Title: Staphylococcus aureus Membrane protein insertase YidC (yidC)

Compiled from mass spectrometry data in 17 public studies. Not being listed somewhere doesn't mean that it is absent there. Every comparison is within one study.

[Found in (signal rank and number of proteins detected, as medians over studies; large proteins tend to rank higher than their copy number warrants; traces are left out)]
- cultured cells; #560 of 1400 (16 studies, middle half 390 to 780)

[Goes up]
- Staphylococcus aureus USA300 JE2 transposon mutants grown overnight in Todd Hewitt broth | Stk1 (pknB) disruption vs control sdrE disruption | 1.8x (n=4)
- Staphylococcus aureus JE2 (MRSA) cultures grown on agar | growth on bovine serum vs growth on BHI | 1.8x (n=5)
- Staphylococcus aureus NCTC 8325 bacteria adhered to 3D-printed Ti-6Al-4V ELI surfaces for 8 h | TiO2 nanotube surface vs plain 3D-printed titanium surface | 2.5x (n=3)

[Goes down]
- cells of Staphylococcus aureus USA300 LAC grown in TSB | 6 h vs 3 h of growth | 1.6x (n=4)
- cells of Staphylococcus aureus USA300 LAC grown in TSB | 16 h vs 3 h of growth | 2x (n=4)

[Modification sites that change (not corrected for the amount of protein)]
- T281 phosphorylation (Q2FWG4): Staphylococcus aureus cultures exposed to acidic DMEM | stp deletion vs wild type | 36x higher (n=4)